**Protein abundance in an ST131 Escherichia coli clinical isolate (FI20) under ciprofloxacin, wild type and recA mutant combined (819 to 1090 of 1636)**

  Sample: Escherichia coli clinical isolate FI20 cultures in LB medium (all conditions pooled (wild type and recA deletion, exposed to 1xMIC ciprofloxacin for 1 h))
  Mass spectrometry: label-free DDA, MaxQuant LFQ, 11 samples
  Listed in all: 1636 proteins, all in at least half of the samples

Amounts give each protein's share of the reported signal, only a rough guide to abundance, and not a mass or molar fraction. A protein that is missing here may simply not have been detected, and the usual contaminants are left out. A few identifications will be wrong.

819. Signal peptidase I (lepB); 130 ppm
820. 5-(Carboxyamino)imidazole ribonucleotide mutase (purE); 130 ppm
821. Molybdenum ABC transporter ATP-binding protein ModC (modC); 130 ppm
822. GTP diphosphokinase (relA); 130 ppm
823. SCP2 domain-containing protein (FAZ83_04600); 130 ppm
824. 5-amino-6-(5-phospho-D-ribitylamino)uracil phosphatase YigB (yigB); 130 ppm
825. DNA topoisomerase IV subunit B (parE); 130 ppm
826. Phosphoserine phosphatase (FAZ83_13125); 130 ppm
827. L-threonylcarbamoyladenylate synthase type 1 TsaC (tsaC); 130 ppm
828. Cytochrome d ubiquinol oxidase subunit II (FAZ83_17810); 130 ppm
829. DeoR/GlpR transcriptional regulator (FAZ83_20090); 130 ppm
830. tRNA dihydrouridine(20/20a) synthase DusA (dusA); 130 ppm
831. Transcription modulator YdgT (ydgT); 130 ppm
832. N-ethylmaleimide reductase (nemA); 130 ppm
833. Penicillin-binding protein activator (FAZ83_04550); 130 ppm
834. 16S rRNA (Cytosine(967)-C(5))-methyltransferase RsmB (rsmB); 130 ppm
835. 16S rRNA (Guanine(966)-N(2))-methyltransferase (rsmD); 130 ppm
836. Shikimate dehydrogenase (aroE); 130 ppm
837. Hydrolase (FAZ83_01945); 130 ppm
838. O-succinylbenzoate synthase (menC); 130 ppm
839. Multidrug efflux MFS transporter periplasmic adaptor subunit EmrA (emrA); 130 ppm
840. Sigma-E factor regulatory protein RseB (rseB); 130 ppm
841. Aspartate 1-decarboxylase autocleavage activator PanM (panM); 130 ppm
842. 2-hydroxy-3-oxopropionate reductase (FAZ83_04450); 130 ppm
843. Bifunctional glycosyl transferase/transpeptidase (mrcB); 120 ppm
844. 4-hydroxy-3-polyprenylbenzoate decarboxylase (ubiD); 120 ppm
845. Ribonuclease G (FAZ83_05025); 120 ppm
846. tRNA pseudouridine(55) synthase TruB (truB); 120 ppm
847. Copper homeostasis protein CutC (cutC); 120 ppm
848. NAD-dependent protein deacylase (cobB); 120 ppm
849. Transcriptional regulator BolA (bolA); 120 ppm
850. tRNA (Adenosine(37)-N6)-threonylcarbamoyltransferase complex ATPase subunit type 1 TsaE (tsaE); 120 ppm
851. HTH-type transcriptional repressor PurR (purR); 120 ppm
852. Serine O-acetyltransferase (cysE); 120 ppm
853. Lipopolysaccharide heptosyltransferase RfaC (rfaC); 120 ppm
854. High frequency lysogenization protein HflD (hflD); 120 ppm
855. Septum site-determining protein MinC (minC); 120 ppm
856. Hydrogenase 2 operon protein HybA (hybA); 120 ppm
857. Peptide ABC transporter substrate-binding protein SapA (sapA); 120 ppm
858. Tol-Pal system protein TolQ (tolQ); 120 ppm
859. 16S rRNA (Cytidine(1402)-2-O)-methyltransferase (rsmI); 120 ppm
860. DNA damage-inducible protein I (dinI); 120 ppm
861. UDP-N-acetylmuramate--L-alanine ligase (murC); 120 ppm
862. Chromosome partition protein MukE (mukE); 120 ppm
863. Mannose-6-phosphate isomerase (manA); 120 ppm
864. Dihydroxyacetone kinase subunit DhaM (dhaM); 120 ppm
865. Anaerobic ribonucleoside-triphosphate reductase (nrdD); 120 ppm
866. Molecular chaperone OsmY (osmY); 120 ppm
867. Hexitol phosphatase HxpB (hxpB); 120 ppm
868. Phospholipid-binding lipoprotein MlaA (mlaA); 120 ppm
869. Anti-adapter protein IraP (iraP); 120 ppm
870. DNA-binding transcriptional regulator KdgR (kdgR); 120 ppm
871. Putative DNA-binding transcriptional regulator (FAZ83_25555); 120 ppm, seen in 6 of 11
872. RNase adapter RapZ (rapZ); 120 ppm
873. Nitrogen regulation protein NR(II) (ntrB); 120 ppm
874. 23S rRNA pseudouridine(955/2504/2580) synthase RluC (rluC); 120 ppm
875. DeoR/GlpR family transcriptional regulator (FAZ83_10930); 120 ppm
876. Endolytic peptidoglycan transglycosylase RlpA (rlpA); 120 ppm
877. Oxygen-independent coproporphyrinogen III oxidase (hemN); 120 ppm
878. Protein deglycase YajL (yajL); 120 ppm
879. Gamma-glutamylcyclotransferase (FAZ83_15950); 120 ppm
880. DnaA initiator-associating protein DiaA (diaA); 120 ppm
881. Glucose-1-phosphatase (yihX); 120 ppm
882. Valine--pyruvate transaminase (avtA); 120 ppm
883. Small-conductance mechanosensitive channel MscS (mscS); 120 ppm
884. Glycogen synthase GlgA (glgA); 120 ppm
885. Esterase FrsA (frsA); 120 ppm
886. FadR family transcriptional regulator (FAZ83_25100); 120 ppm
887. L-asparaginase 1 (FAZ83_02465); 110 ppm
888. Phospholipid ABC transporter ATP-binding protein MlaF (mlaF); 110 ppm
889. Zinc uptake transcriptional repressor Zur (zur); 110 ppm
890. Biopolymer transporter ExbB (FAZ83_03890); 110 ppm
891. 23S rRNA (Cytidine(2498)-2-O)-methyltransferase RlmM (rlmM); 110 ppm
892. BolA family iron metabolism protein IbaG (ibaG); 110 ppm
893. 2-dehydro-3-deoxygluconokinase (FAZ83_11605); 110 ppm
894. Menaquinone-dependent protoporphyrinogen IX dehydrogenase (hemG); 110 ppm
895. Rod shape-determining protein MreC (mreC); 110 ppm
896. 4-aminobutyrate--2-oxoglutarate transaminase (gabT); 110 ppm
897. ADP-ribose pyrophosphatase (FAZ83_04020); 110 ppm
898. Phosphoglycerate mutase GpmB (gpmB); 110 ppm
899. Esterase (FAZ83_23655); 110 ppm
900. Peptidoglycan glycosyltransferase/peptidoglycan DD-transpeptidase MrcA (mrcA); 110 ppm
901. Glyoxylate bypass operon transcriptional repressor IclR (iclR); 110 ppm
902. Cellulose biosynthesis cyclic di-GMP-binding regulatory protein BcsB (bcsB); 110 ppm
903. Glycerol-3-phosphate dehydrogenase subunit GlpB (glpB); 110 ppm
904. Nitrate/nitrite response regulator protein NarP (narP); 110 ppm
905. Sugar/pyridoxal phosphate phosphatase YigL (yigL); 110 ppm
906. PTS glucitol/sorbitol transporter subunit IIA (srlB); 110 ppm
907. Exodeoxyribonuclease VII small subunit (xseB); 110 ppm
908. Arabinose-5-phosphate isomerase GutQ (gutQ); 110 ppm
909. 16S rRNA (Uracil(1498)-N(3))-methyltransferase (rsmE); 110 ppm
910. Type I 3-dehydroquinate dehydratase (aroD); 110 ppm
911. Two-component system response regulator BasR (basR); 110 ppm
912. Re/Si-specific NAD(P)(+) transhydrogenase subunit alpha (pntA); 110 ppm
913. D-3-phosphoglycerate dehydrogenase (FAZ83_05975); 110 ppm
914. HTH-type transcriptional regulator GntR (FAZ83_10845); 110 ppm
915. N-acetylglucosamine kinase (nagK); 110 ppm
916. ABC transporter ATP-binding protein (FAZ83_11265); 110 ppm
917. ABC transporter ATP-binding protein (FAZ83_12205); 110 ppm
918. Quinone oxidoreductase (FAZ83_09315); 110 ppm
919. Selenocysteine-specific translation elongation factor (selB); 110 ppm
920. tRNA 5-methoxyuridine(34)/uridine 5-oxyacetic acid(34) synthase CmoB (cmoB); 110 ppm
921. 6-phosphofructokinase II (pfkB); 110 ppm
922. Transcription/translation regulatory transformer protein RfaH (rfaH); 110 ppm
923. Cupin domain-containing protein (FAZ83_22795); 110 ppm
924. Autotransporter assembly complex protein TamA (tamA); 110 ppm
925. 1-(5-phosphoribosyl)-5-[(5-phosphoribosylamino)methylideneamino]imidazole-4-carboxamide isomerase (hisA); 110 ppm
926. Major outer membrane lipoprotein (FAZ83_02920); 110 ppm
927. DUF480 domain-containing protein (FAZ83_14885); 110 ppm
928. Murein hydrolase activator NlpD (nlpD); 110 ppm
929. Trifunctional transcriptional regulator/proline dehydrogenase/L-glutamate gamma-semialdehyde dehydrogenase (putA); 110 ppm
930. Lipid A export ATP-binding/permease MsbA (FAZ83_12380); 110 ppm
931. Glucose-1-phosphate adenylyltransferase (glgC); 110 ppm
932. ABC transporter ATP-binding protein (FAZ83_06790); 110 ppm
933. D-lactate dehydrogenase (FAZ83_01625); 100 ppm
934. Type I pantothenate kinase (coaA); 100 ppm
935. Galactokinase (galK); 100 ppm
936. 23S rRNA (Guanine(1835)-N(2))-methyltransferase RlmG (rlmG); 100 ppm
937. N-acetylglucosamine-6-phosphate deacetylase (nagA); 100 ppm
938. Cysteine desulfurase sulfur acceptor subunit CsdE (csdE); 100 ppm
939. LysR family transcriptional regulator (FAZ83_04365); 100 ppm
940. Cell division protein FtsP (ftsP); 100 ppm
941. Fatty acid metabolism transcriptional regulator FadR (fadR); 100 ppm
942. Uncharacterized protein (FAZ83_02985); 100 ppm
943. Autotransporter adhesin Ag43 (ag43); 100 ppm
944. Ribonuclease P protein component (rnpA); 100 ppm, seen in 10 of 11
945. Acid-activated periplasmic chaperone HdeB (hdeB); 100 ppm
946. FAD-dependent 2-octaprenylphenol hydroxylase (ubiI); 100 ppm
947. tRNA pseudouridine synthase D (ECFI20_02620); 100 ppm
948. Nickel-responsive regulator (ECFI20_03329); 100 ppm
949. Guanosine-5-triphosphate,3-diphosphate diphosphatase (gppA); 99 ppm
950. Chromosome partition protein MukF (mukF); 99 ppm
951. 23S rRNA (Pseudouridine(1915)-N(3))-methyltransferase RlmH (rlmH); 99 ppm
952. Long-chain-fatty-acid--CoA ligase FadD (fadD); 99 ppm
953. Glutamate/aspartate ABC transporter ATP binding protein GltL (gltL); 99 ppm
954. Glutaredoxin 2 (grxB); 98 ppm
955. HyaD/HybD family hydrogenase maturation endopeptidase (FAZ83_03835); 98 ppm
956. Endopeptidase La (FAZ83_12175); 97 ppm
957. N-methyl-L-tryptophan oxidase (solA); 97 ppm
958. Nucleoside diphosphate kinase regulator (FAZ83_10145); 97 ppm
959. Class I SAM-dependent methyltransferase (FAZ83_22770); 97 ppm
960. CDP-diacylglycerol--serine O-phosphatidyltransferase (pssA); 97 ppm
961. Hexitol phosphatase HpxA (hxpA); 97 ppm
962. 50S ribosomal protein L23 (rplW); 97 ppm
963. Exopolyphosphatase (ppx); 97 ppm
964. MbtH family protein (FAZ83_10265); 96 ppm
965. Chaperedoxin (cnoX); 96 ppm
966. Voltage-gated potassium channel protein (FAZ83_20945); 96 ppm
967. Colicin uptake protein TolR (tolR); 96 ppm
968. Electron transport complex subunit RsxG (rsxG); 95 ppm
969. GTP-binding protein (FAZ83_01420); 95 ppm
970. Holliday junction resolvase RuvX (ruvX); 94 ppm
971. Alanine racemase (alr); 94 ppm
972. Ubiquinone-dependent pyruvate dehydrogenase (poxB); 94 ppm
973. NADPH-dependent 7-cyano-7-deazaguanine reductase QueF (queF); 94 ppm
974. tRNA (Uridine(54)-C5)-methyltransferase TrmA (trmA); 94 ppm
975. Signal peptide peptidase SppA (sppA); 94 ppm
976. Spermidine/putrescine ABC transporter ATP-binding protein PotA (potA); 93 ppm
977. Acyl-CoA thioesterase II (tesB); 93 ppm
978. Transcriptional regulator ExuR (exuR); 93 ppm
979. Two-component system response regulator BaeR (baeR); 93 ppm
980. Protoheme IX biogenesis protein HemY (hemY); 93 ppm
981. Flavodoxin FldB (fldB); 92 ppm
982. Deoxyribonuclease IV (FAZ83_01495); 92 ppm
983. Class I fructose-bisphosphate aldolase (fbaB); 92 ppm
984. Bifunctional riboflavin kinase/FAD synthetase (ribF); 92 ppm
985. LPS assembly lipoprotein LptE (lptE); 92 ppm
986. NADPH-dependent assimilatory sulfite reductase flavoprotein subunit (cysJ); 91 ppm
987. Phosphoribosylglycinamide formyltransferase (ECFI20_02401); 91 ppm
988. Citrate lyase acyl carrier protein (citD); 91 ppm
989. Nickel import ATP-binding protein NikD (nikD); 91 ppm
990. Iron-sulfur cluster biogenesis protein NfuA (FAZ83_10970); 90 ppm
991. Gfo/Idh/MocA family oxidoreductase (FAZ83_04275); 90 ppm
992. Citrate lyase subunit alpha (citF); 90 ppm
993. tRNA (Adenosine(37)-N6)-dimethylallyltransferase MiaA (miaA); 90 ppm
994. Type 1 fimbriae minor subunit FimG (fimG); 89 ppm
995. Inosine/guanosine kinase (FAZ83_16965); 89 ppm
996. tRNA (Adenosine(37)-N6)-threonylcarbamoyltransferase complex dimerization subunit type 1 TsaB (tsaB); 89 ppm
997. Sugar ABC transporter ATP-binding protein (FAZ83_05300); 89 ppm
998. Molybdenum-dependent transcriptional regulator (modE); 89 ppm
999. O-succinylbenzoate--CoA ligase (menE); 89 ppm
1000. VOC family protein (FAZ83_01905); 89 ppm
1001. DUF3313 domain-containing protein (FAZ83_17885); 88 ppm
1002. L(+)-tartrate dehydratase subunit beta (ttdB); 88 ppm
1003. 23S rRNA pseudouridine(2604) synthase RluF (rluF); 88 ppm
1004. Fe-S cluster assembly scaffold IscU (iscU); 88 ppm
1005. UDP-3-O-acyl-N-acetylglucosamine deacetylase (lpxC); 88 ppm
1006. Histidinol-phosphate transaminase (hisC); 87 ppm
1007. PTS fructose transporter subunit IIBC (fruA); 87 ppm
1008. (2E,6E)-farnesyl diphosphate synthase (ispA); 87 ppm
1009. DUF1722 domain-containing protein (FAZ83_17610); 87 ppm
1010. Malate/lactate/ureidoglycolate dehydrogenase (FAZ83_22490); 87 ppm
1011. D-ribose pyranase (rbsD); 87 ppm
1012. PTS mannitol transporter subunit IICBA (FAZ83_24275); 87 ppm
1013. SH3 domain-containing protein (FAZ83_04120); 86 ppm
1014. NADPH:quinone oxidoreductase MdaB (mdaB); 86 ppm
1015. Holliday junction branch migration protein RuvA (ruvA); 86 ppm
1016. Si-specific NAD(P)(+) transhydrogenase (FAZ83_20405); 86 ppm
1017. Carboxylating nicotinate-nucleotide diphosphorylase (nadC); 86 ppm
1018. Lactaldehyde reductase (fucO); 86 ppm
1019. Polynucleotide adenylyltransferase PcnB (pcnB); 85 ppm
1020. Holliday junction branch migration DNA helicase RuvB (ruvB); 85 ppm
1021. L(+)-tartrate dehydratase subunit alpha (ttdA); 84 ppm
1022. Bifunctional diaminohydroxyphosphoribosylaminopyrimidine deaminase/5-amino-6-(5-phosphoribosylamino)uracil reductase RibD (ribD); 84 ppm
1023. Anti-sigma-E factor RseA (rseA); 84 ppm, seen in 10 of 11
1024. Diaminopimelate epimerase (dapF); 84 ppm
1025. Dihydroorotase (pyrC); 84 ppm
1026. Posphoenolpyruvate synthetase regulatory kinase/phosphorylase PpsR (ppsR); 84 ppm
1027. Cytosine deaminase (codA); 84 ppm
1028. Replicative DNA helicase DnaB (FAZ83_09320); 83 ppm
1029. Nucleoid occlusion factor SlmA (slmA); 83 ppm
1030. Penicillin-binding protein activator LpoB (lpoB); 83 ppm
1031. Monooxygenase (FAZ83_02970); 83 ppm
1032. Uncharacterized protein (FAZ83_14600); 82 ppm
1033. Muramoyltetrapeptide carboxypeptidase (ldcA); 82 ppm
1034. Phosphatase NudJ (nudJ); 82 ppm
1035. DUF1889 family protein (FAZ83_02240); 82 ppm
1036. L-seryl-tRNA(Sec) selenium transferase (FAZ83_24255); 82 ppm
1037. Glutamate racemase (murI); 81 ppm
1038. Spermidine N1-acetyltransferase (speG); 81 ppm
1039. Malate dehydrogenase (Quinone) (mqo); 81 ppm
1040. DNA polymerase III subunit gamma/tau (FAZ83_16930); 81 ppm
1041. Bifunctional glutathionylspermidine amidase/synthase (FAZ83_03810); 80 ppm
1042. NADP-specific glutamate dehydrogenase (FAZ83_02490); 80 ppm
1043. dTDP-4-amino-4,6-dideoxygalactose transaminase (rffA); 80 ppm
1044. 1,4-alpha-glucan branching enzyme (glgB); 80 ppm
1045. Enterobactin non-ribosomal peptide synthetase EntF (entF); 79 ppm
1046. hypothetical protein (ECFI20_00148); 79 ppm
1047. DUF484 domain-containing protein (FAZ83_14370); 79 ppm
1048. 5-oxoprolinase subunit PxpC (pxpC); 79 ppm
1049. Co-chaperone HscB (hscB); 79 ppm
1050. Bifunctional aspartate kinase/homoserine dehydrogenase II (FAZ83_20520); 79 ppm
1051. Peptide chain release factor 1 (prfA); 79 ppm
1052. D-tyrosyl-tRNA(Tyr) deacylase (dtd); 79 ppm
1053. Two-component system response regulator RstA (rstA); 78 ppm
1054. Fe3+-hydroxamate ABC transporter ATP-binding protein FhuC (fhuC); 78 ppm
1055. Ribonuclease I (FAZ83_10140); 78 ppm
1056. 6-N-hydroxylaminopurine resistance protein YcbX (ycbX); 77 ppm
1057. Lipoate--protein ligase LplA (lplA); 77 ppm
1058. DUF2501 domain-containing protein (FAZ83_12985); 77 ppm
1059. Ribosomal-protein-alanine N-acetyltransferase (rimI); 76 ppm
1060. Glutathione peroxidase (FAZ83_02750); 76 ppm
1061. Sulfurtransferase complex subunit TusB (tusB); 76 ppm
1062. PhzF family isomerase (FAZ83_22905); 76 ppm
1063. ATP-dependent Clp protease adapter ClpS (clpS); 76 ppm
1064. Bifunctional chorismate mutase/prephenate dehydratase (pheA); 76 ppm
1065. Phosphate signaling complex protein PhoU (phoU); 76 ppm
1066. HTH-type transcriptional repressor FabR (fabR); 76 ppm
1067. Alpha-amylase (malS); 76 ppm
1068. Replication-associated recombination protein A (FAZ83_12485); 76 ppm
1069. 6-phosphogluconate phosphatase (yieH); 75 ppm
1070. Pitrilysin (FAZ83_05415); 75 ppm
1071. Acid-sensing system DNA-binding response regulator EvgA (evgA); 75 ppm
1072. Murein tripeptide/oligopeptide ABC transporter ATP binding protein OppD (oppD); 75 ppm
1073. DUF465 domain-containing protein (FAZ83_17910); 75 ppm
1074. Phosphoribosylformylglycinamidine synthase (purL); 75 ppm
1075. 5/3-nucleotidase SurE (surE); 75 ppm, seen in 10 of 11
1076. ISC system 2Fe-2S type ferredoxin (fdx); 75 ppm
1077. Anaerobic C4-dicarboxylate transporter (FAZ83_09745); 75 ppm
1078. DNA replication protein DnaC (dnaC); 74 ppm
1079. Formate dehydrogenase subunit beta (fdxH); 74 ppm, seen in 8 of 11
1080. Molybdopterin synthase catalytic subunit MoaE (moaE); 74 ppm
1081. Polyphenol oxidase (pgeF); 74 ppm
1082. DNA polymerase III subunit chi (holC); 74 ppm
1083. Phosphoenolpyruvate--protein phosphotransferase (ptsP); 74 ppm
1084. Ferredoxin--NADP(+) reductase (FAZ83_18695); 74 ppm
1085. DnaA inactivator Hda (hda); 74 ppm
1086. Lipoyl(Octanoyl) transferase LipB (lipB); 74 ppm
1087. TyrR family transcriptional regulator (FAZ83_20265); 73 ppm
1088. Outer membrane permeability protein SanA (sanA); 73 ppm, seen in 7 of 11
1089. Lipopolysaccharide core heptose(II) kinase RfaY (rfaY); 73 ppm
1090. O-acetyl-ADP-ribose deacetylase (FAZ83_14780); 73 ppm, seen in 10 of 11